Emc9, ER membrane protein complex subunit 9, Mus musculus

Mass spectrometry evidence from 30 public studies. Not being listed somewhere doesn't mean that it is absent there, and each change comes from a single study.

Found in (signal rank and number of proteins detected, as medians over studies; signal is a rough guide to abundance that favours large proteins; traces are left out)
* quadriceps muscle: no. 1700 of 4700 (2 studies, 750 to 2700)
* gastrocnemius muscle: no. 1800 of 4700 (2 studies, 770 to 2800)
* skeletal muscle: no. 2100 of 5900 (2 studies, 2000 to 2200)
* liver: no. 3400 of 7200 (9 studies, middle half 2800 to 5300)
* soleus muscle: no. 3000 of 5100 (2 studies, 2800 to 3200)
* kidney tubules: no. 3700 of 6600 (1 study)
* cardiomyocytes: no. 3500 of 5500 (1 study)
* kidney: no. 4300 of 7900 (3 studies, 2300 to 7100)
* epididymal white adipose tissue: no. 4200 of 6700 (2 studies, 3500 to 4900)
* pancreas: no. 4600 of 7900 (1 study)
* dorsal root ganglion: no. 5400 of 8800 (2 studies, 4500 to 6300)
* glomeruli: no. 6300 of 9700 (1 study)

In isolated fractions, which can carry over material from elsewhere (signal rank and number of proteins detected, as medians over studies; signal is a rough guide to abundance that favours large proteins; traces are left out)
* liver, membranes: no. 490 of 2400 (1 study)

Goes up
* germline Ucp1 knockout vs wild type — brown adipose tissue of adult mice — 1.3-fold (n=8)
* 4 weeks vs 1 week of age — kidney of C57BL/6J mice — 2.7-fold (n=10)
* Slc6a6 (TauT) knockout vs wild type — Lin-negative leukemia stem cells sorted from spleens of leukemic mice — 1.6-fold (n=5)
* 32 °C vs 37 °C, both in 350 mOsm/l medium — quiescent primary lung fibroblasts from mice, grown to confluence in culture — 1.3-fold (n=2)
* Pkp2 conditional knockout vs control — right ventricle of mice — 1.4-fold (n=5)

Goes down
* CDAHFD vs regular chow — liver of mice — 1.6-fold (n=6)
* chronic hypoxia vs standard chow diet (normoxia) — right ventricle of adult mice — 1.7-fold (n=4)

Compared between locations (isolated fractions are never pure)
* lung vs liver, ZT7 — Mus musculus nuclear extract — 13-fold lower (n=3)